# Proteins of ripe berry skin from Vitis vinifera cv. Sciascinoso grafted on Kober 5BB rootstock (rows 1–337 of 1011)

Sciascinoso is a local red Vitis vinifera cultivar of Campania. These vines were grafted onto Kober 5BB, an American V. berlandieri × V. riparia rootstock of the kind used to resist phylloxera. Skins of ripe berries were analysed by shotgun proteomics with label-free quantification.

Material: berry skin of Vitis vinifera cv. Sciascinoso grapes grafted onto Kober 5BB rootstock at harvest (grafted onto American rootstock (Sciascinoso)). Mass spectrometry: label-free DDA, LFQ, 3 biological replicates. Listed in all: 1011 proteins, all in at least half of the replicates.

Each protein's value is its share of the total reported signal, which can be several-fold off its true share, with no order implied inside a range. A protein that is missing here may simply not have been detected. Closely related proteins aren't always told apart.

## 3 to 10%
gene_name,protein_name
grip31,Putative ripening-related protein

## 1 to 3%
gene_name,description
40N03_140,Putative 2-3 biphosphoglycerate independant phosphoglycerate mutase
grip22,Ripening-related protein grip22
MSA,MSA
PLD,Phospholipase D
PR10.2,Pathogenesis-related protein 10
VIT_01s0011g05110,Bet v I/Major latex protein domain-containing protein
VIT_03s0180g00070,Cyclase-like protein 2
VIT_04s0008g05010,DUF642 domain-containing protein
VIT_04s0044g00710,UTP--glucose-1-phosphate uridylyltransferase
VIT_08s0007g03830,Fructose-bisphosphate aldolase
VIT_08s0007g03960,phosphopyruvate hydratase
VIT_08s0007g06040,"glucan endo-1,3-beta-D-glucosidase"
VIT_13s0064g00460,DUF642 domain-containing protein
VIT_16s0022g01770,phosphopyruvate hydratase
VIT_17s0000g10430,Glyceraldehyde-3-phosphate dehydrogenase
VIT_19s0085g00370,Phosphoglycerate kinase

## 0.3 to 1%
gene,description
atp1,ATP synthase subunit alpha
grip28,Putative pectin methylesterase inhibitor
GSVIVT00023967001,Peroxidase 4
LTP1,Non-specific lipid-transfer protein
Prx,Peroxiredoxin
psbC,Photosystem II CP43 reaction center protein
Tl1,Putative thaumatin-like protein
VITISV_008818,protein-disulfide reductase
VITISV_010455,Phosphoprotein ECPP44
VITISV_024204,Superoxide dismutase
VITISV_024931,Protein kinase domain-containing protein
VIT_01s0010g02460,Glyceraldehyde-3-phosphate dehydrogenase
VIT_01s0011g05370,"phosphoglucomutase (alpha-D-glucose-1,6-bisphosphate-dependent)"
VIT_02s0025g03600,Glutathione peroxidase
VIT_02s0025g04230,Thaumatin-like protein
VIT_05s0029g00310,Serine hydroxymethyltransferase
VIT_05s0077g00950,ATP citrate synthase
VIT_06s0004g03240,Elongation factor 1-alpha
VIT_07s0005g00750,Sucrose synthase
VIT_07s0005g03360,Malate dehydrogenase
VIT_08s0056g01570,5-methyltetrahydropteroyltriglutamate--homocysteine S-methyltransferase
VIT_09s0002g05940,GTP-binding nuclear protein
VIT_10s0003g01000,Malate dehydrogenase
VIT_10s0003g02900,"Chlorophyll a-b binding protein, chloroplastic"
VIT_11s0016g03210,NADP-dependent malic enzyme
VIT_11s0118g00200,Sucrose-phosphate synthase
VIT_12s0034g01870,Cupin type-1 domain-containing protein
VIT_12s0034g01970,Cupin type-1 domain-containing protein
VIT_12s0057g00630,"Chlorophyll a-b binding protein, chloroplastic"
VIT_12s0057g01200,"Acetyl-CoA acetyltransferase, cytosolic 1"
VIT_13s0019g01430,Heat shock cognate 70 kDa protein
VIT_13s0019g04470,Adenosine kinase
VIT_14s0030g00830,superoxide dismutase
VIT_14s0066g01320,"Formate dehydrogenase, mitochondrial"
VIT_14s0081g00030,Pathogenesis-related protein 4
VIT_14s0108g01160,Pro-resilin
VIT_14s0108g01650,mitochondrial processing peptidase
VIT_15s0021g01330,Nucleoside diphosphate kinase
VIT_16s0022g00670,Beta-fructofuranosidase
VIT_16s0022g01440,transketolase
VIT_18s0001g01130,Expansin
VIT_18s0001g02510,Protein disulfide-isomerase
VIT_18s0001g05530,Annexin
VIT_18s0001g14400,Peptidyl-prolyl cis-trans isomerase
VIT_18s0041g00430,Patellin-5
VIT_19s0027g00760,Tr-type G domain-containing protein
VIT_19s0090g00460,aconitate hydratase

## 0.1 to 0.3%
gene_name,protein
ALDH2B8,Mitochondrial aldehyde dehydrogenase 2B8
atpA,"ATP synthase subunit alpha, chloroplastic"
CaM,Calmodulin
DFR,Dihydroflavonol 4-reductase
F3H,"Naringenin,2-oxoglutarate 3-dioxygenase"
grip32,Putative ripening-related protein
GS1-1,Glutamine synthetase cytosolic isozyme 1
GST4,Glutathione S-transferase
GSVIVT00034021001,Small ribosomal subunit protein uS2
HT6,Putative hexose transporter
ifrl5,Isoflavone reductase-like protein 5
LOXA,Lipoxygenase
PDC1,Pyruvate decarboxylase 1
PFP-ALPHA,Pyrophosphate--fructose 6-phosphate 1-phosphotransferase subunit alpha
PIP1-3,Putative aquaporin PIP1-3
PIP2-2,Putative aquaporin PIP2-2
PPO,Polyphenol oxidase
psbA,Photosystem II protein D1
psbB,Photosystem II CP47 reaction center protein
psbD,Photosystem II D2 protein
rbcL,Ribulose bisphosphate carboxylase large chain
TIL,Temperature-induced lipocalin
TIP1,Putative aquaporin TIP1
Trxh2,Thioredoxin
VITISV_000267,Aspartate aminotransferase
VITISV_007438,Proteasome subunit alpha type
VITISV_009897,4-hydroxy-4-methyl-2-oxoglutarate aldolase
VITISV_010727,"Chlorophyll a-b binding protein, chloroplastic"
VITISV_012581,Chalcone-flavonone isomerase family protein
VITISV_022311,Putative ripening-related protein
VITISV_023565,"Chlorophyll a-b binding protein, chloroplastic"
VITISV_027630,33 kDa subunit of oxygen evolving system of photosystem II
VITISV_028800,DUF3700 domain-containing protein
VITISV_030870,Annexin
VITISV_037578,Uncharacterized protein
VITISV_038267,protein disulfide-isomerase
VITISV_041925,Dienelactone hydrolase domain-containing protein
VITISV_042205,Water stress and hypersensitive response domain-containing protein
VITISV_043951,Actin-7
VIT_00s0220g00070,Beta-glucosidase
VIT_00s0904g00010,16 kDa subunit of oxygen evolving system of photosystem II
VIT_00s1995g00010,phosphoenolpyruvate carboxykinase (ATP)
VIT_00s2576g00010,Phosphoenolpyruvate carboxykinase (ATP)
VIT_01s0010g01130,"6-phosphogluconate dehydrogenase, decarboxylating"
VIT_01s0011g00560,Plasma membrane-associated cation-binding protein 1
VIT_01s0011g01960,Proteasome subunit alpha type
VIT_01s0011g02200,Glutamine synthetase
VIT_01s0011g04350,Fructose-bisphosphate aldolase
VIT_01s0026g01650,Mitochondrial outer membrane protein porin of 36 kDa
VIT_01s0146g00310,Pyruvate dehydrogenase E1 component subunit beta
VIT_01s0150g00400,Calnexin-like 1
VIT_02s0025g02140,Luminal-binding protein 5
VIT_02s0025g03280,Puromycin-sensitive aminopeptidase
VIT_02s0087g00400,Pectin acetylesterase
VIT_03s0017g01760,"Gamma aminobutyrate transaminase 3, chloroplastic"
VIT_03s0038g01930,Peptidyl-prolyl cis-trans isomerase
VIT_03s0038g02760,Vacuolar proton pump subunit B
VIT_03s0038g03570,L-ascorbate oxidase-like
VIT_03s0063g02610,RRM domain-containing protein
VIT_03s0091g00160,Basic secretory protease
VIT_04s0008g01430,Aminopeptidase
VIT_04s0023g01300,Xaa-Pro aminopeptidase
VIT_04s0023g01650,"Succinate dehydrogenase [ubiquinone] flavoprotein subunit, mitochondrial"
VIT_04s0023g02050,inorganic diphosphatase
VIT_04s0044g00020,Catalase
VIT_04s0079g00600,Glutamate decarboxylase
VIT_05s0020g00380,Dihydrolipoyl dehydrogenase
VIT_05s0020g01170,TCTP domain-containing protein
VIT_05s0029g00330,Adenosylhomocysteinase
VIT_05s0051g00340,"Chaperonin CPN60-2, mitochondrial"
VIT_05s0077g00690,Galactokinase
VIT_05s0077g02140,Uncharacterized protein
VIT_06s0004g00470,Mitochondrial dicarboxylate/tricarboxylate transporter DTC
VIT_06s0004g03550,L-ascorbate peroxidase
VIT_06s0004g04060,Glutelin type-D 1
VIT_06s0004g06020,"Alpha-1,4 glucan phosphorylase"
VIT_06s0004g08150,Trans-cinnamate 4-monooxygenase
VIT_06s0004g08460,CBS domain-containing protein
VIT_06s0009g02410,Elongation factor 1-beta 1
VIT_07s0005g00730,Pectinesterase
VIT_07s0005g03790,Succinate--CoA ligase
VIT_07s0031g01740,"ATP synthase 24 kDa subunit, mitochondrial"
VIT_07s0104g00420,Dienelactone hydrolase domain-containing protein
VIT_07s0129g00170,Mitochondrial outer membrane protein porin 2
VIT_07s0191g00090,14-3-3 domain-containing protein
VIT_08s0007g02490,thioredoxin-dependent peroxiredoxin
VIT_08s0007g04170,Pyruvate kinase
VIT_08s0007g08370,Small ribosomal subunit protein uS5
VIT_08s0040g01480,Cell division cycle protein 48-like
VIT_08s0040g01700,Isocitrate dehydrogenase
VIT_08s0040g01870,60S ribosomal protein L12
VIT_09s0002g00980,Proteasome subunit alpha type
VIT_09s0002g04680,Heat shock 70 kDa protein 14
VIT_09s0054g00890,V-type proton ATPase catalytic subunit A
VIT_10s0003g00990,pyruvate decarboxylase
VIT_10s0003g04180,CSC1-like protein ERD4
VIT_10s0116g01480,dihydrolipoyllysine-residue succinyltransferase
VIT_11s0016g00900,aldehyde dehydrogenase (NAD(+))
VIT_11s0016g02870,Complex III subunit II
VIT_11s0016g03720,Aspartate aminotransferase
VIT_11s0052g01710,Xylose isomerase
VIT_12s0028g01080,23 kDa subunit of oxygen evolving system of photosystem II
VIT_12s0028g02340,Ketol-acid reductoisomerase
VIT_12s0034g01140,Basic blue protein
VIT_13s0019g00510,"2-oxoglutarate dehydrogenase, mitochondrial"
VIT_13s0019g00840,UDP-glucuronate decarboxylase
VIT_13s0019g03860,"ATP synthase subunit d, mitochondrial"
VIT_13s0064g00970,"ATP synthase subunit O, mitochondrial"
VIT_13s0064g01050,ADP/ATP translocase
VIT_13s0067g01840,Ferritin
VIT_13s0156g00180,Citrate synthase
VIT_14s0006g02020,"NADH dehydrogenase [ubiquinone] iron-sulfur protein 1, mitochondrial"
VIT_14s0006g02240,2-hydroxyacyl-CoA lyase
VIT_14s0006g03230,14-3-3 protein 4
VIT_14s0066g00960,Glutaredoxin
VIT_14s0066g01550,aldehyde dehydrogenase (NAD(+))
VIT_14s0068g00680,Glyceraldehyde-3-phosphate dehydrogenase
VIT_14s0108g00460,Uncharacterized protein
VIT_15s0021g02700,Expansin-B2
VIT_15s0046g03670,Malic enzyme
VIT_16s0098g01200,Probable 6-phosphogluconolactonase
VIT_17s0000g00160,glycine--tRNA ligase
VIT_17s0000g00920,Glutamate decarboxylase
VIT_17s0000g01540,Translation elongation factor EF1B beta/delta subunit guanine nucleotide exchange domain-containing protein
VIT_17s0000g02750,Uncharacterized protein
VIT_17s0000g03310,"Stromal 70 kDa heat shock-related protein, chloroplastic"
VIT_17s0000g03690,Ribulose bisphosphate carboxylase small chain
VIT_17s0000g07300,ATP synthase subunit gamma
VIT_17s0119g00050,Uncharacterized protein
VIT_18s0001g00760,Plastocyanin
VIT_18s0001g02470,L-ascorbate peroxidase
VIT_18s0001g06330,14-3-3-like protein
VIT_18s0001g07240,14-3-3 domain-containing protein
VIT_18s0001g09990,Uncharacterized protein
VIT_18s0001g12730,"Gamma carbonic anhydrase 1, mitochondrial"
VIT_18s0001g14500,Endoplasmin homolog
VIT_18s0122g00960,Glyceraldehyde-3-phosphate dehydrogenase
VIT_19s0014g01420,14-3-3 domain-containing protein
VIT_19s0014g04660,NAD(P)H dehydrogenase (quinone)
VIT_19s0085g00380,Phosphoglycerate kinase

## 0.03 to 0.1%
gene_name,protein_name
2KGR,Glyoxylate/hydroxypyruvate/pyruvate reductase 2KGR
40N03_150,Pyruvate kinase
ADH3,Alcohol dehydrogenase 3
B2ZP01,"Beta-1,3-glucanase"
CHS,Chalcone synthase
CHS3,Chalcone synthase
FAOMT,"Flavonoid 3',5'-methyltransferase"
GSVIVT00031140001,Small ribosomal subunit protein eS1y
METK4,S-adenosylmethionine synthase 4
PPO1,"Polyphenol oxidase, chloroplastic"
psaB,Photosystem I P700 chlorophyll a apoprotein A2
PsaN,Putative photosystem I reaction center subunit N
SODCP,"Superoxide dismutase [Cu-Zn], chloroplastic"
tamPAP-FB,Putative plastid lipid-associated protein
Vexp-2,Expansin
VITISV_003816,60S acidic ribosomal protein P2B
VITISV_007037,40S ribosomal protein S15a
VITISV_021756,PCI domain-containing protein
VITISV_033255,Cysteine synthase
VITISV_036609,Dienelactone hydrolase domain-containing protein
VITISV_038162,RRM domain-containing protein
VIT_00s0187g00340,Fumarylacetoacetase
VIT_00s0194g00030,Histidine kinase/HSP90-like ATPase domain-containing protein
VIT_00s0264g00030,Aconitate hydratase
VIT_00s0454g00010,Subtilisin-like protease SBT5.3
VIT_01s0010g02900,Proteasome subunit beta
VIT_01s0011g02000,Carboxypeptidase
VIT_01s0011g03690,UspA domain-containing protein
VIT_01s0127g00590,protein-disulfide reductase
VIT_01s0150g00190,Uncharacterized protein
VIT_02s0025g00900,"6-phosphogluconate dehydrogenase, decarboxylating"
VIT_03s0038g01380,EF-hand domain-containing protein
VIT_03s0038g01780,"Triosephosphate isomerase, chloroplastic"
VIT_03s0063g00810,Alpha/beta hydrolase fold-3 domain-containing protein
VIT_03s0063g02450,Coatomer subunit gamma
VIT_03s0088g00260,Serine carboxypeptidase-like 18
VIT_03s0091g01290,Glucose acyltransferase 2
VIT_03s0097g00530,"Heat shock 70 kDa protein, mitochondrial"
VIT_04s0044g01110,Alcohol dehydrogenase 1
VIT_04s0044g01750,Thioredoxin reductase
VIT_04s0079g00530,Isocitrate dehydrogenase
VIT_05s0020g03180,"Photosystem I reaction center subunit II, chloroplastic"
VIT_05s0020g03450,40S ribosomal protein S18
VIT_05s0051g00650,Probable voltage-gated potassium channel subunit beta
VIT_05s0051g00720,acetyl-CoA C-acyltransferase
VIT_05s0077g01070,UspA domain-containing protein
VIT_05s0094g01550,Guanosine nucleotide diphosphate dissociation inhibitor
VIT_06s0004g00480,Tubulin alpha chain
VIT_06s0004g01160,Formate--tetrahydrofolate ligase
VIT_06s0004g02380,NAD-dependent epimerase/dehydratase domain-containing protein
VIT_06s0004g03190,Proteasome subunit beta
VIT_06s0004g03890,Histone H4
VIT_06s0004g04470,Heat shock cognate 70 kDa protein
VIT_06s0004g06610,Peptidyl-prolyl cis-trans isomerase
VIT_06s0009g02790,dihydropyrimidinase
VIT_06s0061g00270,"RuBisCO large subunit-binding protein subunit alpha, chloroplastic"
VIT_07s0005g03640,Dolichyl-diphosphooligosaccharide--protein glycosyltransferase subunit 2
VIT_07s0151g00690,Proteasome subunit beta
VIT_08s0007g00130,Heat shock cognate 70 kDa protein
VIT_08s0007g00530,"Uncharacterized protein, chloroplastic"
VIT_08s0007g02580,UBC core domain-containing protein
VIT_08s0007g06060,"glucan endo-1,3-beta-D-glucosidase"
VIT_08s0007g06480,Plastid lipid-associated protein/fibrillin conserved domain-containing protein
VIT_08s0007g07460,CCT-theta
VIT_08s0040g00410,Proteasome subunit alpha type
VIT_08s0056g00710,HIT domain-containing protein
VIT_08s0058g00570,Macrophage migration inhibitory factor-like
VIT_09s0002g00340,alanine transaminase
VIT_09s0002g01800,Acetyltransferase component of pyruvate dehydrogenase complex
VIT_09s0002g02560,60S ribosomal protein L28-2
VIT_09s0002g05250,Aminotransferase class I/classII large domain-containing protein
VIT_09s0002g05600,ABC transporter domain-containing protein
VIT_09s0002g08480,Probable quinone oxidoreductase
VIT_10s0003g01520,60S ribosomal protein L11
VIT_10s0042g00070,Proteasome subunit alpha type
VIT_10s0071g00840,DUF6817 domain-containing protein
VIT_10s0116g00560,Tyrosinase copper-binding domain-containing protein
VIT_10s0116g01210,Aspartic proteinase A1
VIT_10s0116g01540,Aminomethyltransferase
VIT_11s0016g03070,Phosphotransferase
VIT_11s0016g03100,"3-hydroxyisobutyrate dehydrogenase-like 1, mitochondrial"
VIT_11s0016g04970,NADH-cytochrome b5 reductase
VIT_11s0037g00180,"Leucine aminopeptidase 2, chloroplastic"
VIT_11s0065g00320,Proteasome subunit beta
VIT_12s0028g02180,phosphoenolpyruvate carboxylase
VIT_12s0028g03130,26S proteasome non-ATPase regulatory subunit 2 homolog
VIT_12s0028g03380,ADP/ATP translocase
VIT_12s0034g01860,Uncharacterized protein
VIT_12s0035g01910,SHSP domain-containing protein
VIT_12s0055g01110,"Chlorophyll a-b binding protein, chloroplastic"
VIT_12s0057g01270,AMP-dependent synthetase/ligase domain-containing protein
VIT_13s0019g00250,Large ribosomal subunit protein uL23 N-terminal domain-containing protein
VIT_13s0019g03170,SHSP domain-containing protein
VIT_13s0047g01160,60S ribosomal protein L13
VIT_13s0064g01390,60S ribosomal protein L6
VIT_13s0073g00120,40S ribosomal protein S17
VIT_13s0074g00770,HMA domain-containing protein
VIT_13s0084g00050,Cysteine proteinase inhibitor
VIT_13s0106g00790,Diphosphomevalonate decarboxylase
VIT_13s0158g00140,Sec16 Sec23-binding domain-containing protein
VIT_14s0006g03200,T-complex protein 1 subunit zeta 1
VIT_14s0060g00550,ATP citrate synthase
VIT_14s0060g02260,AAA+ ATPase domain-containing protein
VIT_14s0066g01340,Single-stranded DNA binding protein Ssb-like OB fold domain-containing protein
VIT_14s0108g00010,Mitochondrial outer membrane protein porin of 34 kDa
VIT_15s0021g00500,Malic enzyme
VIT_15s0021g00920,"ATP synthase subunit delta', mitochondrial"
VIT_15s0021g01420,Hyaluronan/mRNA-binding protein domain-containing protein
VIT_15s0024g00040,"Chlorophyll a-b binding protein, chloroplastic"
VIT_15s0046g01760,Reticulon-like protein
VIT_15s0048g00900,Proteasome subunit beta
VIT_16s0050g00850,C2 domain-containing protein
VIT_16s0098g01630,Importin N-terminal domain-containing protein
VIT_17s0000g00400,"Mitochondrial phosphate carrier protein 3, mitochondrial"
VIT_17s0000g01730,adenylate kinase
VIT_17s0000g03620,"20 kDa chaperonin, chloroplastic"
VIT_17s0000g04910,beta-aspartyl-peptidase
VIT_17s0000g05030,UDP-arabinopyranose mutase
VIT_17s0000g06980,40S ribosomal protein S19-3
VIT_17s0000g09840,Adenosylhomocysteinase
VIT_17s0053g00620,Nascent polypeptide-associated complex subunit beta
VIT_18s0001g01490,Uncharacterized protein
VIT_18s0001g01640,UTP-monosaccharide-1-phosphate uridylyltransferase
VIT_18s0001g02260,Proteasome subunit beta
VIT_18s0001g02740,"Photosystem II 22 kDa protein, chloroplastic"
VIT_18s0001g05720,14-3-3 domain-containing protein
VIT_18s0001g09420,PRISE-like Rossmann-fold domain-containing protein
VIT_18s0001g12830,"mannan endo-1,4-beta-mannosidase"
VIT_18s0041g01900,Elongation factor 1-gamma
VIT_19s0014g01390,phosphoenolpyruvate carboxylase
VIT_19s0014g01710,EF-hand domain-containing protein
VIT_19s0014g03130,DUF3700 domain-containing protein
VIT_19s0085g01030,Metacaspase-5

The most abundant proteins include ripening-related grip31, a Bet v I/major latex domain protein, DUF642 cell-wall proteins and the glycolytic enzymes. Thaumatin-like proteins, pathogenesis-related protein 4 and polyphenol oxidase reflect the defence and phenolic metabolism typical of grape skin.